Sus scrofa Beta-1,4-galactosyltransferase (B4GALT1)

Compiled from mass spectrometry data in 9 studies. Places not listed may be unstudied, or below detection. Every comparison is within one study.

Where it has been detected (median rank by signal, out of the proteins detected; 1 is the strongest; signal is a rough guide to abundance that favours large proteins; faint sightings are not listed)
- blood plasma; no. 270 of 1000 (1 study)
- cecum; no. 850 of 3500 (1 study)
- granulosa cells; no. 990 of 3100 (1 study)
- pancreas; no. 1600 of 6000 (1 study)
- anterior pituitary cells; no. 2100 of 6400 (1 study)
- proximal colon; no. 1700 of 3500 (1 study)
- distal colon; no. 1700 of 3200 (1 study)
- stomach pylorus; no. 2000 of 3000 (1 study)
- endometrium; no. 2700 of 5100 (1 study)
- pancreatic ductal organoids; no. 4100 of 8300 (1 study)

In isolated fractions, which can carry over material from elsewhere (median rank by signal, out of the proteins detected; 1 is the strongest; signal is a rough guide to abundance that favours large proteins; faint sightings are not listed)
- milk, extracellular vesicles; no. 39 of 280 (1 study)
- gastric parietal cells, stimulation-associated vesicles; no. 290 of 2400 (1 study)